== IGHV3OR16-9 Immunoglobulin heavy variable 3/OR16-9 (non-functional) in Homo sapiens [A0A0B4J2B5] ==

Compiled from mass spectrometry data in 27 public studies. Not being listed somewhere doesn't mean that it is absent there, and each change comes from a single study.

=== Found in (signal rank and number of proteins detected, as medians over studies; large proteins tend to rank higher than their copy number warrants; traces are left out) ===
* drain fluid: #51 of 1200 (1 study)
* feces (microbial community with Homo sapiens): #130 of 3000 (1 study)
* bronchoalveolar lavage fluid: #110 of 1400 (2 studies, 18 to 200)
* gingival crevicular fluid: #92 of 880 (1 study)
* dental plaque (microbial community with Homo sapiens): #200 of 2500 (1 study)
* uterine fluid: #210 of 2400 (1 study)
* ocular surface: #220 of 1600 (1 study)
* mitral valve: #170 of 780 (1 study)
* blood plasma (Homo sapiens with Severe acute respiratory syndrome coronavirus 2): #180 of 290 (1 study)
* colorectal adenoma: #2400 of 5200 (2 studies, 1100 to 3600)
* intermediate monocytes: #2300 of 4100 (1 study)
* naive T cells: #2700 of 5400 (1 study)
* white matter: #3200 of 6900 (1 study)
* liver: #3100 of 5100 (1 study)
* memory T cells: #3500 of 5500 (1 study)
* substantia nigra: #3600 of 5200 (1 study)
* synovial membrane: #4300 of 7000 (1 study)

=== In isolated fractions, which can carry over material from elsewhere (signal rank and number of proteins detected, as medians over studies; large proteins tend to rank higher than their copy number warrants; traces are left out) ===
* ascites, extracellular vesicles: #31 of 1500 (1 study)
* blood serum, extracellular vesicles (Homo sapiens with Mycobacterium tuberculosis): #23 of 390 (1 study)
* blood serum, extracellular vesicles: #24 of 370 (1 study)
* ascites, soluble fraction: #25 of 380 (1 study)
* kidney machine perfusate, depleted of abundant proteins: #62 of 600 (1 study)
* breast adipose tissue, extracellular vesicles: #250 of 2300 (1 study)
* aorta, heparin cation exchange peak: #320 of 1900 (1 study)
* platelets, secretome: #330 of 1900 (1 study)
* aorta, anion exchange late peak: #400 of 1700 (1 study)
* aorta, whole extract: #470 of 2000 (1 study)

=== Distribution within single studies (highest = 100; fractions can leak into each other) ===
* fractions of aorta: heparin cation exchange peak 100, whole extract 54, anion exchange late peak 45

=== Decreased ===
* 7 days storage vs immediate processing, citrate tube, in large extracellular vesicles isolated from blood plasma of healthy adults: 6.7x (n=3)

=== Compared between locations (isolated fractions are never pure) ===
* EV-rich SEC fraction vs bulk protein SEC fraction, in Homo sapiens ascites: 2.4x lower (n=12)
* extracellular vesicles vs neat plasma, in Homo sapiens blood plasma: 2.8x higher (n=2, technical repeats)
* subacromial bursa vs supraspinatus tendon, in Homo sapiens: 2.3x lower (n=7)